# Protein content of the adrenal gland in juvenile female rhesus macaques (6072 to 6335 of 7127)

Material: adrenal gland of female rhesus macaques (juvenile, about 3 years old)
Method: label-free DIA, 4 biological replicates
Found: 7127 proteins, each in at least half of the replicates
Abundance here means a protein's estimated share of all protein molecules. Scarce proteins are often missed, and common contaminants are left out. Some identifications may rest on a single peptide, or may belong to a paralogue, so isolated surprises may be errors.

| Gene or accession | Protein | Amount (ppm) | Detected in |
| --- | --- | --- | --- |
| LYRM2 | LYR motif-containing protein 2 | 3.4 | 3/4 |
| NEDD4 | E3 ubiquitin-protein ligase | 3.4 | 4/4 |
| A0A1D5QBV0 |  | 3.4 | 4/4 |
| A0A1D5R787 |  | 3.4 | 3/4 |
| ACBD6 | Acyl-CoA-binding domain-containing protein 6 | 3.4 | 4/4 |
| UPF2 | UPF2 regulator of nonsense mediated mRNA decay | 3.4 | 3/4 |
| ROBO2 | Roundabout guidance receptor 2 | 3.3 | 3/4 |
| DHX32 | Putative pre-mRNA-splicing factor ATP-dependent RNA helicase DHX32 | 3.3 | 4/4 |
| MCL1 | Induced myeloid leukemia cell differentiation protein Mcl-1 isoform 1 | 3.3 | 3/4 |
| EGK_14184 | Zinc finger CCCH-type antiviral protein 1 | 3.3 | 3/4 |
| RPH3AL | Rab effector Noc2 | 3.3 | 3/4 |
| NGFR | Tumor necrosis factor receptor superfamily member 16 | 3.3 | 3/4 |
| OGFOD1 | Prolyl 3-hydroxylase OGFOD1 | 3.3 | 3/4 |
| A0A1D5Q3M8 |  | 3.3 | 4/4 |
| UTP4 | UTP4 small subunit processome component | 3.3 | 3/4 |
| RINT1 | RAD50-interacting protein 1 | 3.3 | 3/4 |
| MED29 | Mediator of RNA polymerase II transcription subunit 29 | 3.3 | 4/4 |
| QRICH1 | Glutamine rich 1 | 3.3 | 4/4 |
| F6XRL0 |  | 3.3 | 4/4 |
| TJAP1 | Tight junction-associated protein 1 isoform b | 3.3 | 3/4 |
| SIN3A | Paired amphipathic helix protein Sin3a | 3.3 | 4/4 |
| AGAP1 | Arf-GAP with GTPase, ANK repeat and PH domain-containing protein 1 | 3.3 | 3/4 |
| EGK_05656 | Sulfotransferase | 3.3 | 3/4 |
| FRYL | FRY like transcription coactivator | 3.3 | 3/4 |
| SF3B4 | Splicing factor 3B subunit 4 | 3.3 | 3/4 |
| F7HAV2 |  | 3.3 | 3/4 |
| EGK_09527 | Serine/threonine-protein phosphatase 4 regulatory subunit 1 | 3.3 | 4/4 |
| SEPTIN3 | Neuronal-specific septin-3 | 3.3 | 3/4 |
| MED6 | Mediator of RNA polymerase II transcription subunit 6 | 3.3 | 3/4 |
| F7CUI1 |  | 3.3 | 4/4 |
| IFT172 | Intraflagellar transport protein 172 homolog | 3.3 | 3/4 |
| TMEM68 | Transmembrane protein 68 | 3.3 | 4/4 |
| HPF1 | Histone PARylation factor 1 | 3.3 | 3/4 |
| EGK_18077 | Peptidase S1 domain-containing protein | 3.3 | 4/4 |
| A0A1D5QUL1 |  | 3.3 | 3/4 |
| EGK_15437 | Major facilitator superfamily (MFS) profile domain-containing protein | 3.3 | 3/4 |
| PHLDB1 | Pleckstrin homology-like domain family B member 1 | 3.3 | 4/4 |
| A0A1D5QVJ3 |  | 3.3 | 4/4 |
| DDX28 | ATP-dependent RNA helicase | 3.3 | 4/4 |
| EGK_05113 | Nuclear receptor coactivator | 3.3 | 3/4 |
| EGK_06692 | Microtubule associated protein 6 | 3.3 | 3/4 |
| EGK_12814 | Copine-2 | 3.3 | 3/4 |
| HSPA1A | Heat shock 70 kDa protein 1A/1B | 3.3 | 4/4 |
| A0A1D5Q5H7 |  | 3.3 | 3/4 |
| SNX8 | Sorting nexin-8 | 3.3 | 4/4 |
| ABI3 | ABI gene family member 3 | 3.3 | 4/4 |
| OSMR | Oncostatin-M-specific receptor subunit beta | 3.3 | 3/4 |
| SLC25A44 | Solute carrier family 25 member 44 | 3.3 | 4/4 |
| SMUG1 | Single-strand selective monofunctional uracil DNA glycosylase | 3.3 | 4/4 |
| PHIP | PH-interacting protein | 3.3 | 4/4 |
| PTDSS2 | Phosphatidylserine synthase | 3.3 | 3/4 |
| EGK_17348 | eIF-2-alpha kinase GCN2 | 3.3 | 3/4 |
| URB1 | URB1 ribosome biosis homolog | 3.3 | 3/4 |
| LRCH3 | Leucine rich repeats and calponin homology domain containing 3 | 3.3 | 4/4 |
| SSC5D | Soluble scavenger receptor cysteine-rich domain-containing protein SSC5D | 3.3 | 3/4 |
| PHF3 | PHD finger protein 3 | 3.3 | 3/4 |
| EGK_18323 | Enhancer of rudimentary homolog | 3.3 | 3/4 |
| WDR35 | WD repeat-containing protein 35 | 3.3 | 3/4 |
| SGTB | Small glutamine-rich tetratricopeptide repeat-containing protein beta | 3.2 | 4/4 |
| A0A1D5QY58 |  | 3.2 | 3/4 |
| UTP25 | U3 small nucleolar RNA-associated protein 25 homolog | 3.2 | 4/4 |
| A0A1D5QMH5 |  | 3.2 | 4/4 |
| UBE3B | Ubiquitin-protein ligase E3B | 3.2 | 3/4 |
| TGOLN2 | Trans-golgi network protein 2 | 3.2 | 3/4 |
| TRAF5 | TNF receptor-associated factor | 3.2 | 3/4 |
| C4BPB | Complement component 4 binding protein beta | 3.2 | 4/4 |
| NAT2 | arylamine N-acetyltransferase | 3.2 | 3/4 |
| AZI2 | 5-azacytidine-induced protein 2 | 3.2 | 2/4 |
| EGK_06931 | SID1 transmembrane family member 2 | 3.2 | 4/4 |
| SMG5 | Nonsense-mediated mRNA decay factor | 3.2 | 4/4 |
| TACC2 | Transforming acidic coiled-coil containing protein 2 | 3.2 | 4/4 |
| ULK1 | non-specific serine/threonine protein kinase | 3.2 | 3/4 |
| ITGA2 | Integrin alpha-2 | 3.2 | 4/4 |
| CIAO3 | Cytosolic iron-sulfur assembly component 3 | 3.2 | 3/4 |
| RICTOR | RPTOR independent companion of MTOR complex 2 | 3.2 | 3/4 |
| GEMIN2 | Gem-associated protein 2 | 3.2 | 4/4 |
| MXRA8 | Matrix remodeling-associated protein 8 | 3.2 | 4/4 |
| A0A1D5Q6R1 |  | 3.2 | 3/4 |
| CHD1L | Chromodomain-helicase-DNA-binding protein 1-like | 3.2 | 3/4 |
| NKIRAS1 | NFKB inhibitor interacting Ras like 1 | 3.2 | 3/4 |
| CCDC115 | Vacuolar ATPase assembly protein VMA22 | 3.2 | 4/4 |
| SLC9A6 | Sodium/hydrogen exchanger | 3.2 | 4/4 |
| PPP2R5B | Serine/threonine-protein phosphatase 2A 56 kDa regulatory subunit | 3.2 | 3/4 |
| SFSWAP | Splicing factor SWAP | 3.2 | 3/4 |
| TCAF2 | TRPM8 channel associated factor 2 | 3.2 | 2/4 |
| FMNL3 | Formin like 3 | 3.2 | 4/4 |
| A0A1D5RFB4 |  | 3.2 | 3/4 |
| OTUD7B | OTU domain-containing protein 7B | 3.2 | 3/4 |
| EGK_05560 | Small ribosomal subunit protein uS5m | 3.2 | 3/4 |
| A0A0H4LDV5 | Immunglobulin light chain variable region | 3.2 | 4/4 |
| RNASEH2A | Ribonuclease | 3.2 | 2/4 |
| RAB28 | RAB28, member RAS onco family | 3.2 | 4/4 |
| A0A1D5QHL8 |  | 3.2 | 3/4 |
| HACE1 | E3 ubiquitin-protein ligase HACE1 | 3.2 | 4/4 |
| GOLIM4 | Golgi integral membrane protein 4 | 3.2 | 3/4 |
| MCOLN1 | Mucolipin TRP cation channel 1 | 3.2 | 3/4 |
| A0A1D5Q4I5 |  | 3.2 | 3/4 |
| A0A1D5QIS1 |  | 3.2 | 3/4 |
| EGK_12465 | Periplakin | 3.1 | 2/4 |
| SMARCE1 | SWI/SNF-related matrix-associated actin-dependent regulator of chromatin subfamily E member 1 | 3.1 | 3/4 |
| F7HGF6 |  | 3.1 | 3/4 |
| UNC119B | Protein unc-119 homolog B | 3.1 | 3/4 |
| A0A1D5QM68 |  | 3.1 | 4/4 |
| IRF9 | Interferon regulatory factor 9 | 3.1 | 4/4 |
| LONP2 | Lon protease homolog 2, peroxisomal | 3.1 | 4/4 |
| GABARAPL1 | GABA type A receptor associated protein like 1 | 3.1 | 3/4 |
| HECTD4 | HECT domain E3 ubiquitin protein ligase 4 | 3.1 | 4/4 |
| A0A1D5RJR6 |  | 3.1 | 4/4 |
| CD34 | CD34 molecule | 3.1 | 4/4 |
| LRWD1 | Leucine-rich repeat and WD repeat-containing protein 1 | 3.1 | 4/4 |
| Q6IUG3 | glyceraldehyde-3-phosphate dehydrogenase (phosphorylating) | 3.1 | 3/4 |
| NOP14 | NOP14 nucleolar protein | 3.1 | 3/4 |
| MTRF1 | Mitochondrial translation release factor 1 | 3.1 | 3/4 |
| A0A1D5Q6B9 |  | 3.1 | 4/4 |
| VTI1A | Vesicle transport through interaction with t-SNAREs homolog 1A | 3.1 | 3/4 |
| SSU72 | RNA polymerase II subunit A C-terminal domain phosphatase SSU72 | 3.1 | 3/4 |
| C1H1orf198 | Chromosome 1 C1orf198 homolog | 3.1 | 4/4 |
| THADA | tRNA (32-2'-O)-methyltransferase regulator THADA | 3.1 | 4/4 |
| MAK16 | Protein MAK16 homolog | 3.1 | 3/4 |
| DYM | Dymeclin | 3.1 | 3/4 |
| SYT17 | Synaptotagmin-17 | 3.1 | 3/4 |
| APLP2 | Amyloid beta precursor like protein 2 | 3.1 | 3/4 |
| ADNP | Activity-dependent neuroprotector homeobox protein | 3.1 | 3/4 |
| BICD2 | BICD cargo adaptor 2 | 3.1 | 3/4 |
| VAV3 | Proto-oncogene vav | 3.1 | 2/4 |
| RAI1 | Retinoic acid induced 1 | 3.1 | 3/4 |
| EDNRA | Endothelin-1 receptor | 3.1 | 3/4 |
| PHRF1 | PHD and RING finger domain-containing protein 1 | 3.1 | 3/4 |
| Mamu-F | MHC class I protein | 3.1 | 3/4 |
| P3H4 | Endoplasmic reticulum protein SC65 | 3.1 | 3/4 |
| RTL10 | G protein subunit beta 1 like | 3.1 | 3/4 |
| FAM184B | Family with sequence similarity 184 member B | 3.1 | 4/4 |
| NEK1 | non-specific serine/threonine protein kinase | 3.1 | 3/4 |
| VGLL4 | Vestigial like family member 4 | 3.1 | 3/4 |
| EGK_13890 | D-ribitol-5-phosphate cytidylyltransferase | 3.1 | 4/4 |
| A0A1D5Q3X8 |  | 3.1 | 3/4 |
| MPHOSPH10 | U3 small nucleolar ribonucleoprotein protein MPP10 | 3.1 | 3/4 |
| A0A1D5QEI8 |  | 3.1 | 3/4 |
| HOMER3 | Homer protein homolog 3 | 3.1 | 3/4 |
| DBR1 | Lariat debranching enzyme | 3 | 4/4 |
| ZNF687 | Zinc finger protein 687 | 3 | 3/4 |
| ZNF598 | RING-type E3 ubiquitin transferase | 3 | 3/4 |
| WDR59 | GATOR2 complex protein WDR59 | 3 | 3/4 |
| CEP170 | Centrosomal protein of 170 kDa | 3 | 4/4 |
| EGK_18736 | Lipoprotein lipase | 3 | 3/4 |
| PRR15 | Proline rich 15 | 3 | 2/4 |
| LOC100428304 | AIG1-type G domain-containing protein | 3 | 4/4 |
| A0A1D5QRP7 |  | 3 | 3/4 |
| SREBF1 | Sterol regulatory element-binding protein 1 | 3 | 3/4 |
| ELF1 | E74 like ETS transcription factor 1 | 3 | 3/4 |
| CTCF | Transcriptional repressor CTCF | 3 | 3/4 |
| CYB5R4 | Cytochrome b5 reductase 4 | 3 | 3/4 |
| ATP11C | Phospholipid-transporting ATPase | 3 | 3/4 |
| BUD13 | BUD13 homolog | 3 | 3/4 |
| A0A1D5R689 |  | 3 | 3/4 |
| IRS2 | Insulin receptor substrate 2 | 3 | 4/4 |
| EGK_12329 | Tryptase alpha-1 | 3 | 3/4 |
| RGS10 | Regulator of G protein signaling 10 | 3 | 4/4 |
| A0A1D5QPQ1 |  | 3 | 4/4 |
| UTP14A | UTP14A small subunit processome component | 3 | 3/4 |
| EGK_02484 | E3 ubiquitin-protein ligase | 3 | 4/4 |
| NUDT17 | Nudix hydrolase 17 | 3 | 4/4 |
| MAP1LC3A | Microtubule associated protein 1 light chain 3 alpha | 3 | 2/4 |
| NCAPD2 | Condensin complex subunit 1 | 3 | 3/4 |
| ROAD-1 | Oral alpha defensin 1 | 3 | 3/4 |
| EXOC6 | Exocyst complex component | 3 | 3/4 |
| A0A1D5Q7L2 |  | 3 | 3/4 |
| EXPH5 | Exophilin 5 | 3 | 3/4 |
| DMXL1 | DmX-like protein 1 | 3 | 4/4 |
| LOC697670 | Endosome/lysosome-associated apoptosis and autophagy regulator 1 | 3 | 2/4 |
| A0A1D5QTV2 |  | 3 | 4/4 |
| ZNF787 | Zinc finger protein 787 | 3 | 3/4 |
| MASP1 | Mannan-binding lectin serine protease 1 | 3 | 4/4 |
| NCOA7 | Nuclear receptor coactivator 7 | 3 | 4/4 |
| LIMCH1 | LIM and calponin homology domains 1 | 3 | 4/4 |
| ITPKC | Kinase | 3 | 4/4 |
| EGK_01969 | eEF1A lysine and N-terminal methyltransferase | 3 | 4/4 |
| EGK_20532 | Protein FAM120C | 3 | 3/4 |
| TAX1BP1 | Tax1 binding protein 1 | 3 | 3/4 |
| A0A1D5RCA0 |  | 3 | 3/4 |
| DMD | Dystrophin | 3 | 3/4 |
| BICD1 | BICD cargo adaptor 1 | 3 | 3/4 |
| SZT2 | SZT2 subunit of KICSTOR complex | 3 | 4/4 |
| F7EU71 |  | 3 | 3/4 |
| CHN1 | Chimaerin | 3 | 3/4 |
| EGK_09178 | Poly [ADP-ribose] polymerase | 3 | 4/4 |
| CNST | Consortin, connexin sorting protein | 2.9 | 3/4 |
| A0A1D5RFE5 |  | 2.9 | 3/4 |
| EGK_10566 | Protein FAM98C | 2.9 | 3/4 |
| CCDC106 | Coiled-coil domain containing 106 | 2.9 | 3/4 |
| PDP2 | [Pyruvate dehydrogenase [acetyl-transferring]]-phosphatase 2, mitochondrial | 2.9 | 4/4 |
| DPYS | Dihydropyrimidinase | 2.9 | 2/4 |
| SCAMP5 | Secretory carrier-associated membrane protein | 2.9 | 3/4 |
| EGK_18079 | Peptidase S1 domain-containing protein | 2.9 | 3/4 |
| BAIAP2 | BAR/IMD domain-containing adapter protein 2 | 2.9 | 4/4 |
| SETX | Probable helicase senataxin | 2.9 | 3/4 |
| NDOR1 | NADPH-dependent diflavin oxidoreductase 1 | 2.9 | 3/4 |
| PGS1 | CDP-diacylglycerol--glycerol-3-phosphate 3-phosphatidyltransferase | 2.9 | 3/4 |
| CCDC86 | Coiled-coil domain-containing protein 86 | 2.9 | 3/4 |
| LRRC8D | Volume-regulated anion channel subunit LRRC8D | 2.9 | 3/4 |
| F6Q7E2 |  | 2.9 | 4/4 |
| F6PRW7 |  | 2.9 | 3/4 |
| SCOC | Short coiled-coil protein | 2.9 | 2/4 |
| RNGTT | mRNA-capping enzyme | 2.9 | 3/4 |
| EGK_11884 | Phosphatidylinositol 4,5-bisphosphate 3-kinase catalytic subunit alpha isoform | 2.9 | 4/4 |
| PUM3 | Pumilio homolog 3 | 2.9 | 4/4 |
| CEACAM1 | Carcinoembryonic antigen-related cell adhesion molecule 1 isoform 4S | 2.9 | 4/4 |
| MCM3 | DNA replication licensing factor MCM3 | 2.9 | 4/4 |
| RFC1 | Replication factor C subunit 1 | 2.9 | 4/4 |
| A0A1D5Q1G4 |  | 2.9 | 3/4 |
| RASA2 | Ras GTPase-activating protein 2 | 2.9 | 4/4 |
| ARHGAP25 | Rho GTPase activating protein 25 | 2.9 | 4/4 |
| TP53BP2 | Tumor protein p53 binding protein 2 | 2.9 | 4/4 |
| EGK_16446 | Caspase recruitment domain-containing protein 6 | 2.9 | 3/4 |
| SULT1A3 | Sulfotransferase | 2.9 | 4/4 |
| ZNF24 | Zinc finger protein 24 | 2.9 | 3/4 |
| EGK_19801 | RUN and FYVE domain-containing protein 2 | 2.9 | 4/4 |
| PANK2 | pantothenate kinase | 2.9 | 4/4 |
| UNK | RING finger protein unkempt homolog | 2.9 | 3/4 |
| A0A1D5R5D9 |  | 2.9 | 2/4 |
| EXTL2 | Exostosin-like 2 | 2.9 | 3/4 |
| HERC3 | HECT-type E3 ubiquitin transferase | 2.9 | 4/4 |
| PTPRM | protein-tyrosine-phosphatase | 2.9 | 3/4 |
| EGK_16323 | Pachytene checkpoint protein 2 homolog | 2.9 | 2/4 |
| SERPINA7 | Alpha-1-antitrypsin | 2.9 | 4/4 |
| HEATR1 | HEAT repeat-containing protein 1 | 2.9 | 4/4 |
| EGK_12750 | T-cell immunomodulatory protein | 2.9 | 3/4 |
| GGT1 | Gamma-glutamyltransferase 1 | 2.9 | 4/4 |
| CADPS2 | Calcium dependent secretion activator 2 | 2.9 | 3/4 |
| INTS9 | Integrator complex subunit 9 | 2.9 | 4/4 |
| A0A1D5QP03 |  | 2.9 | 3/4 |
| A0A1D5QHU1 |  | 2.9 | 2/4 |
| CAPN5 | Calpain-5 | 2.8 | 3/4 |
| ZC2HC1A | Zinc finger C2HC domain-containing protein 1A | 2.8 | 4/4 |
| ECSCR | Endothelial cell-specific chemotaxis regulator | 2.8 | 4/4 |
| A0A1D5RGC6 |  | 2.8 | 3/4 |
| NADSYN1 | Glutamine-dependent NAD(+) synthetase | 2.8 | 3/4 |
| SNED1 | Sushi, nidogen and EGF-like domain-containing protein 1 | 2.8 | 3/4 |
| CMPK2 | UMP-CMP kinase 2, mitochondrial | 2.8 | 4/4 |
| TDP2 | Tyrosyl-DNA phosphodiesterase 2 | 2.8 | 3/4 |
| CELF4 | CUGBP Elav-like family member 4 | 2.8 | 3/4 |
| PRRC2B | Protein PRRC2B | 2.8 | 3/4 |
| ARIH2 | RBR-type E3 ubiquitin transferase | 2.8 | 3/4 |
| SLC25A29 | Mitochondrial basic amino acids transporter | 2.8 | 2/4 |
| EGK_05773 | Vitamin K-dependent protein C | 2.8 | 3/4 |
| RNF11 | RING finger protein 11 | 2.8 | 3/4 |
| F7BKZ5 |  | 2.8 | 2/4 |
| TNIP1 | TNFAIP3-interacting protein 1 | 2.8 | 3/4 |
| COL6A5 | Collagen alpha-5(VI) chain | 2.8 | 4/4 |
| LOC718677 | TGF-beta family profile domain-containing protein | 2.8 | 2/4 |
| RANBP17 | RAN binding protein 17 | 2.8 | 3/4 |
| DENND2B | DENN domain containing 2B | 2.8 | 3/4 |
| A0A1D5RHR8 |  | 2.8 | 4/4 |
| RPS6KA2 | Ribosomal protein S6 kinase | 2.8 | 2/4 |
| CADM4 | Cell adhesion molecule 4 | 2.8 | 4/4 |
| DCP1A | 5'-(N(7)-methylguanosine 5'-triphospho)-[mRNA] hydrolase | 2.8 | 4/4 |
| P3H3 | procollagen-proline 3-dioxygenase | 2.8 | 3/4 |
| GTF2H2 | General transcription factor IIH subunit | 2.8 | 3/4 |
| IGFBP4 | Insulin-like growth factor-binding protein 4 | 2.8 | 3/4 |
| DIP2C | Disco-interacting protein 2 homolog C | 2.8 | 4/4 |
| UBAC2 | Ubiquitin-associated domain-containing protein 2 | 2.8 | 3/4 |
| STS | Steroid sulfatase | 2.8 | 3/4 |
| KIAA0319L | KIAA0319 like | 2.8 | 3/4 |
| H9H2U2 |  | 2.8 | 3/4 |